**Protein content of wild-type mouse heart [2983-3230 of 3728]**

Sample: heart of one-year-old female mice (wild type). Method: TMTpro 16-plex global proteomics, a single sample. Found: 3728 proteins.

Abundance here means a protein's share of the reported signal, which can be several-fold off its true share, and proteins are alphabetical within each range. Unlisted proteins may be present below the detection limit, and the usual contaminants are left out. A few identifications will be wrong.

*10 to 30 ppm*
Abhd16a (Phosphatidylserine lipase ABHD16A) [Q9Z1Q2]; Ada (Adenosine deaminase) [P03958]; Agpat1 (1-acyl-sn-glycerol-3-phosphate acyltransferase alpha) [O35083]; Aif1l (Allograft inflammatory factor 1-like) [Q9EQX4]; Akap13 (A-kinase anchor protein 13) [E9Q394]; Alg1 (Chitobiosyldiphosphodolichol beta-mannosyltransferase) [Q921Q3]; Arfgap3 (ADP-ribosylation factor GTPase-activating protein 3) [Q9D8S3]; Arfgef1 (Brefeldin A-inhibited guanine nucleotide-exchange protein 1) [G3X9K3]; Aspscr1 (Tether containing UBX domain for GLUT4) [Q8VBT9]; Atp2c1 (Calcium-transporting ATPase type 2C member 1) [Q80XR2]; Bckdk (Branched-chain alpha-ketoacid dehydrogenase kinase) [O55028]; Bola3 (BolA-like protein 3) [Q8CEI1]; Ca5b (Carbonic anhydrase 5B, mitochondrial) [Q9QZA0]; Cdc42bpg (Serine/threonine-protein kinase MRCK gamma) [Q80UW5]; Clca3a1 (Calcium-activated chloride channel regulator 3A-1) [Q9QX15]; Coq4 (Ubiquinone biosynthesis protein COQ4 homolog, mitochondrial) [Q8BGB8]; Cpsf2 (Cleavage and polyadenylation specificity factor subunit 2) [O35218]; Crbn (Protein cereblon) [Q8C7D2]; Cyria (CYFIP-related Rac1 interactor A) [Q8BHZ0]; Dab2ip (Disabled homolog 2-interacting protein) [Q3UHC7]; Dapk2 (Death-associated protein kinase 2) [Q8VDF3]; Dctn4 (Dynactin subunit 4) [Q8CBY8]; Deptor (DEP domain-containing mTOR-interacting protein) [Q570Y9]; Dsc2 (Desmocollin-2) [P55292]; Emc3 (ER membrane protein complex subunit 3) [Q99KI3]; Engase (Cytosolic endo-beta-N-acetylglucosaminidase) [Q8BX80]; Eps8 (Epidermal growth factor receptor kinase substrate 8) [Q08509]; Exosc3 (Exosome complex component RRP40) [Q7TQK4].
Fdx2 (Ferredoxin-2, mitochondrial) [Q9CPW2]; Gbp3 (Guanylate-binding protein 3) [Q61107]; Glod5 (Glyoxalase domain-containing protein 5) [Q9D8I3]; Haghl (Hydroxyacylglutathione hydrolase-like protein) [Q9DB32]; Klhdc7a (Kelch domain-containing protein 7A) [A2APT9]; Lin7c (Protein lin-7 homolog C) [O88952]; Mad1l1 (Mitotic spindle assembly checkpoint protein MAD1) [Q9WTX8]; Mapk12 (Mitogen-activated protein kinase 12) [O08911]; Mbd3 (Methyl-CpG-binding domain protein 3) [Q9Z2D8]; Mcm2 (DNA replication licensing factor MCM2) [P97310]; Mindy1 (Ubiquitin carboxyl-terminal hydrolase MINDY-1) [Q76LS9]; Mms19 (MMS19 nucleotide excision repair protein homolog) [Q9D071]; Mrpl10 (Large ribosomal subunit protein uL10m) [Q3TBW2]; Mtmr2 (Phosphatidylinositol-3,5-bisphosphate 3-phosphatase MTMR2) [Q9Z2D1]; Nckap1l (Nck-associated protein 1-like) [Q8K1X4]; Nfkb2 (Nuclear factor NF-kappa-B p100 subunit) [Q9WTK5]; Nme3 (Nucleoside diphosphate kinase 3) [Q9WV85]; Ntrk2 (BDNF/NT-3 growth factors receptor) [P15209]; Pafah2 (Platelet-activating factor acetylhydrolase 2, cytoplasmic) [Q8VDG7]; Pdlim4 (PDZ and LIM domain protein 4) [P70271]; Phyhd1 (Phytanoyl-CoA dioxygenase domain-containing protein 1) [Q9DB26]; Ppp1r37 (Protein phosphatase 1 regulatory subunit 37) [Q8BKR5]; Prkacb (cAMP-dependent protein kinase catalytic subunit beta) [P68181]; Rasgrf2 (Ras-specific guanine nucleotide-releasing factor 2) [P70392]; Rassf2 (Ras association domain-containing protein 2) [Q8BMS9]; Rbm22 (Pre-mRNA-splicing factor RBM22) [Q8BHS3]; Rbsn (Rabenosyn-5) [Q80Y56]; Rnf123 (E3 ubiquitin-protein ligase RNF123) [Q5XPI3].
Serpina3n (Serine protease inhibitor A3N) [Q91WP6]; Sgk2 (Serine/threonine-protein kinase Sgk2) [Q9QZS5]; Slc35b2 (Adenosine 3'-phospho 5'-phosphosulfate transporter 1) [Q91ZN5]; Slc7a6os (Probable RNA polymerase II nuclear localization protein SLC7A6OS) [Q7TPE5]; Srsf10 (Serine/arginine-rich splicing factor 10) [Q9R0U0]; Stk3 (Serine/threonine-protein kinase 3) [Q9JI10]; Supt6h (Transcription elongation factor SPT6) [Q62383]; Thoc2 (THO complex subunit 2) [B1AZI6]; Thrsp (Thyroid hormone-inducible hepatic protein) [Q62264]; Thumpd3 (tRNA (guanine(6)-N(2))-methyltransferase THUMP3) [P97770]; Tnik (Traf2 and NCK-interacting protein kinase) [P83510]; Tp53rkb (EKC/KEOPS complex subunit Tp53rkb) [Q99PW4]; Tprg1l (Tumor protein p63-regulated gene 1-like protein) [Q9DBS2]; Trmt112 (Multifunctional methyltransferase subunit TRM112-like protein) [Q9DCG9]; Vav1 (Proto-oncogene vav) [P27870]; Vipas39 (Spermatogenesis-defective protein 39 homolog) [Q8BGQ1]; Wasl (Actin nucleation-promoting factor WASL) [Q91YD9]; Xrcc5 (X-ray repair cross-complementing protein 5) [P27641]; Zzef1 (Zinc finger ZZ-type and EF-hand domain-containing protein 1) [Q5SSH7].

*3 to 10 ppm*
A1cf (APOBEC1 complementation factor) [Q5YD48]; Aaas (Aladin) [P58742]; Aamdc (Mth938 domain-containing protein) [Q8R0P4]; Abhd5 (1-acylglycerol-3-phosphate O-acyltransferase ABHD5) [Q9DBL9]; Acbd3 (Golgi resident protein GCP60) [Q8BMP6]; Acp2 (Lysosomal acid phosphatase) [P24638]; Acsl3 (Fatty acid CoA ligase Acsl3) [Q9CZW4]; Aldh3a1 (Aldehyde dehydrogenase, dimeric NADP-preferring) [P47739]; Ap4s1 (AP-4 complex subunit sigma-1) [Q9WVL1]; Arhgap25 (Rho GTPase-activating protein 25) [Q8BYW1]; Arih1 (E3 ubiquitin-protein ligase ARIH1) [Q9Z1K5]; Arl15 (ADP-ribosylation factor-like protein 15) [Q8BGR6]; Armc8 (Armadillo repeat-containing protein 8) [Q9DBR3]; Atp6ap1 (V-type proton ATPase subunit S1) [Q9R1Q9]; Avl9 (Late secretory pathway protein AVL9 homolog) [Q80U56]; Bloc1s2 (Biogenesis of lysosome-related organelles complex 1 subunit 2) [Q9CWG9]; Camlg (Guided entry of tail-anchored proteins factor CAMLG) [P49070]; Carnmt1 (Carnosine N-methyltransferase) [Q80UY1]; Cbfb (Core-binding factor subunit beta) [Q08024]; Cd79a (B-cell antigen receptor complex-associated protein alpha chain) [P11911]; Cdc42ep4 (Cdc42 effector protein 4) [Q9JM96]; Cep170b (Centrosomal protein of 170 kDa protein B) [Q80U49]; Cert1 (Ceramide transfer protein) [Q9EQG9]; Cetn2 (Centrin-2) [Q9R1K9]; Chi3l1 (Chitinase-3-like protein 1) [Q61362]; Clcn6 (H(+)/Cl(-) exchange transporter 6) [O35454]; Cma1 (Chymase) [P21844].
Cnnm3 (Metal transporter CNNM3) [Q32NY4]; Cnpy3 (Protein canopy homolog 3) [Q9DAU1]; Cnpy4 (Protein canopy homolog 4) [Q8BQ47]; Cpeb2 (Cytoplasmic polyadenylation element-binding protein 2) [Q812E0]; Csnk1a1 (Casein kinase I isoform alpha) [Q8BK63]; Cstf1 (Cleavage stimulation factor subunit 1) [Q99LC2]; Ctsl (Procathepsin L) [P06797]; Cyb5d2 (Neuferricin) [Q5SSH8]; Dcaf11 (DDB1- and CUL4-associated factor 11) [Q91VU6]; Dctn5 (Dynactin subunit 5) [Q9QZB9]; Dctn6 (Dynactin subunit 6) [Q9WUB4]; Denr (Density-regulated protein) [Q9CQJ6]; Dhcr7 (7-dehydrocholesterol reductase) [O88455]; Dhrs7b (Dehydrogenase/reductase SDR family member 7B) [Q99J47]; Dmxl1 (DmX-like protein 1) [Q6PNC0]; Dock3 (Dedicator of cytokinesis protein 3) [Q8CIQ7]; Dock9 (Dedicator of cytokinesis protein 9) [Q8BIK4]; Dpf2 (Zinc finger protein ubi-d4) [Q61103]; Dpy30 (Protein dpy-30 homolog) [Q99LT0]; Dync2h1 (Cytoplasmic dynein 2 heavy chain 1) [Q45VK7]; Dyrk1b (Dual specificity tyrosine-phosphorylation-regulated kinase 1B) [Q9Z188]; Elavl4 (ELAV-like protein 4) [Q61701]; Emg1 (Ribosomal RNA small subunit methyltransferase NEP1) [O35130]; Entpd2 (Ectonucleoside triphosphate diphosphohydrolase 2) [O55026]; Etnppl (Ethanolamine-phosphate phospho-lyase) [Q8BWU8]; F5 (Coagulation factor V) [O88783]; Fads3 (Fatty acid desaturase 3) [Q9JJE7].
Fcgr2 (Low affinity immunoglobulin gamma Fc region receptor II) [P08101]; Fhip2a (FHF complex subunit HOOK interacting protein 2A) [Q8CDM8]; Fsd2 (Fibronectin type III and SPRY domain-containing protein 2) [Q8BZ52]; Gabpb1 (GA-binding protein subunit beta-1) [Q00420]; Gadd45gip1 (Large ribosomal subunit protein mL64) [Q9CR59]; Galnt2 (Polypeptide N-acetylgalactosaminyltransferase 2) [Q6PB93]; Get3 (ATPase GET3) [O54984]; Gga2 (ADP-ribosylation factor-binding protein GGA2) [Q6P5E6]; Gnb4 (Guanine nucleotide-binding protein subunit beta-4) [P29387]; Golim4 (Golgi integral membrane protein 4) [Q8BXA1]; Gorasp2 (Golgi reassembly-stacking protein 2) [Q99JX3]; Gpsm1 (G-protein-signaling modulator 1) [Q6IR34]; Grm2 (Metabotropic glutamate receptor 2) [Q14BI2]; H1-5 (Histone H1.5) [P43276]; Hacd1 (Very-long-chain (3R)-3-hydroxyacyl-CoA dehydratase 1) [Q9QY80]; Hsd17b7 (3-keto-steroid reductase/17-beta-hydroxysteroid dehydrogenase 7) [O88736]; Inpp5j (Phosphatidylinositol 4,5-bisphosphate 5-phosphatase A) [P59644]; Ints3 (Integrator complex subunit 3) [Q7TPD0]; Itga2 (Integrin alpha-2) [Q62469]; Jagn1 (Protein jagunal homolog 1) [Q5XKN4]; Kank3 (KN motif and ankyrin repeat domain-containing protein 3) [Q9Z1P7]; Kpna6 (Importin subunit alpha-7) [O35345]; Larp4 (La-related protein 4) [Q8BWW4]; Lgals3bp (Galectin-3-binding protein) [Q07797]; Lmf1 (Lipase maturation factor 1) [Q3U3R4]; Lonp2 (Lon protease homolog 2, peroxisomal) [Q9DBN5]; Lrrc1 (Leucine-rich repeat-containing protein 1) [Q80VQ1].
Maea (E3 ubiquitin-protein transferase MAEA) [Q4VC33]; Map1s (Microtubule-associated protein 1S) [Q8C052]; Mcf2l (Guanine nucleotide exchange factor DBS) [Q64096]; Mcfd2 (Multiple coagulation factor deficiency protein 2 homolog) [Q8K5B2]; Mrpl27 (Large ribosomal subunit protein bL27m) [Q99N92]; Mtss1 (Protein MTSS 1) [Q8R1S4]; Myo5b (Unconventional myosin-Vb) [P21271]; Myorg (Myogenesis-regulating glycosidase) [Q69ZQ1]; Naa35 (N-alpha-acetyltransferase 35, NatC auxiliary subunit) [Q6PHQ8]; Ncbp1 (Nuclear cap-binding protein subunit 1) [Q3UYV9]; Ncln (BOS complex subunit NCLN) [Q8VCM8]; Ncs1 (Neuronal calcium sensor 1) [Q8BNY6]; Necap2 (Adaptin ear-binding coat-associated protein 2) [Q9D1J1]; Nek9 (Serine/threonine-protein kinase Nek9) [Q8K1R7]; Nhp2 (H/ACA ribonucleoprotein complex subunit 2) [Q9CRB2]; Ntpcr (Cancer-related nucleoside-triphosphatase homolog) [Q9CQA9]; Nubp2 (Cytosolic Fe-S cluster assembly factor NUBP2) [Q9R061]; Nudcd3 (NudC domain-containing protein 3) [Q8R1N4]; Oard1 (ADP-ribose glycohydrolase OARD1) [Q8R5F3]; Parp4 (Protein mono-ADP-ribosyltransferase PARP4) [E9PYK3]; Pf4 (Platelet factor 4) [Q9Z126]; Plbd1 (Phospholipase B-like 1) [Q8VCI0]; Prpf38b (Pre-mRNA-splicing factor 38B) [Q80SY5]; Prrc2a (Protein PRRC2A) [Q7TSC1]; Ptpn1 (Tyrosine-protein phosphatase non-receptor type 1) [P35821]; Ptprd (Receptor-type tyrosine-protein phosphatase delta) [Q64487]; Ptpre (Receptor-type tyrosine-protein phosphatase epsilon) [P49446].
Rab31 (Ras-related protein Rab-31) [Q921E2]; Rab34 (Ras-related protein Rab-34) [Q64008]; Rabgap1l (Rab GTPase-activating protein 1-like) [A6H6A9]; Rad21 (Double-strand-break repair protein rad21 homolog) [Q61550]; Rae1 (mRNA export factor) [Q8C570]; Rbm10 (RNA-binding protein 10) [Q99KG3]; Renbp (N-acylglucosamine 2-epimerase) [P82343]; Reps1 (RalBP1-associated Eps domain-containing protein 1) [O54916]; Retreg2 (Reticulophagy regulator 2) [Q6NS82]; Ripor1 (Rho family-interacting cell polarization regulator 1) [Q68FE6]; Rnaseh2a (Ribonuclease H2 subunit A) [Q9CWY8]; Rpp30 (Ribonuclease P protein subunit p30) [O88796]; Samd9l (Sterile alpha motif domain-containing protein 9-like) [Q69Z37]; Scai (Protein SCAI) [Q8C8N2]; Sel1l (Protein sel-1 homolog 1) [Q9Z2G6]; Selenop (Selenoprotein P) [P70274]; Serhl (Serine hydrolase-like protein) [Q9EPB5]; Setd7 (Histone-lysine N-methyltransferase SETD7) [Q8VHL1]; Sgcb (Beta-sarcoglycan) [P82349]; Slc16a10 (Monocarboxylate transporter 10) [Q3U9N9]; Slc17a6 (Vesicular glutamate transporter 2) [Q8BLE7]; Slc4a8 (Electroneutral sodium bicarbonate exchanger 1) [Q8JZR6]; Smarca4 (SWI/SNF-related matrix-associated actin-dependent regulator of chromatin subfamily A member 4) [Q3TKT4]; Smarcb1 (SWI/SNF-related matrix-associated actin-dependent regulator of chromatin subfamily B member 1) [Q9Z0H3]; Smndc1 (Survival of motor neuron-related-splicing factor 30) [Q8BGT7]; Smpd2 (Sphingomyelin phosphodiesterase 2) [O70572]; Spon1 (Spondin-1) [Q8VCC9].
Spryd7 (SPRY domain-containing protein 7) [Q3TFQ1]; Sqstm1 (Sequestosome-1) [Q64337]; Srsf9 (Serine/arginine-rich splicing factor 9) [Q9D0B0]; Steap4 (Metalloreductase STEAP4) [Q923B6]; Strip1 (Striatin-interacting protein 1) [Q8C079]; Stub1 (E3 ubiquitin-protein ligase CHIP) [Q9WUD1]; Stx17 (Syntaxin-17) [Q9D0I4]; Stx4 (Syntaxin-4) [P70452]; Tacc1 (Transforming acidic coiled-coil-containing protein 1) [Q6Y685]; Tbc1d9b (TBC1 domain family member 9B) [Q5SVR0]; Tbl2 (Transducin beta-like protein 2) [Q9R099]; Tcerg1 (Transcription elongation regulator 1) [Q8CGF7]; Tex264 (Testis-expressed protein 264 homolog) [E9Q137]; Thtpa (Thiamine-triphosphatase) [Q8JZL3]; Timm22 (Mitochondrial import inner membrane translocase subunit Tim22) [Q9CQ85]; Tp53bp1 (TP53-binding protein 1) [P70399]; Trim3 (Tripartite motif-containing protein 3) [Q9R1R2]; Tsc1 (Hamartin) [Q9EP53]; Tsc2 (Tuberin) [Q61037]; Tut7 (Terminal uridylyltransferase 7) [Q5BLK4]; Uap1 (UDP-N-acetylhexosamine pyrophosphorylase) [Q91YN5]; Ube3c (Ubiquitin-protein ligase E3C) [Q80U95]; Ubxn2b (UBX domain-containing protein 2B) [Q0KL01]; Ubxn7 (UBX domain-containing protein 7) [Q6P5G6]; Ulk3 (Serine/threonine-protein kinase ULK3) [Q3U3Q1]; Upf2 (Regulator of nonsense transcripts 2) [A2AT37]; Usp10 (Ubiquitin carboxyl-terminal hydrolase 10) [P52479].
Usp8 (Ubiquitin carboxyl-terminal hydrolase 8) [Q80U87]; Vill (Villin-like protein) [Q91YD6]; Vps26c (Vacuolar protein sorting-associated protein 26C) [O35075]; Vta1 (Vacuolar protein sorting-associated protein VTA1 homolog) [Q9CR26]; Wapl (Wings apart-like protein homolog) [Q65Z40]; Wdr48 (WD repeat-containing protein 48) [Q8BH57]; Wdr77 (Methylosome protein WDR77) [Q99J09]; Wipi2 (WD repeat domain phosphoinositide-interacting protein 2) [Q80W47]; Zc3h15 (Zinc finger CCCH domain-containing protein 15) [Q3TIV5]; Zc3h4 (Zinc finger CCCH domain-containing protein 4) [Q6ZPZ3]; Zw10 (Centromere/kinetochore protein zw10 homolog) [O54692].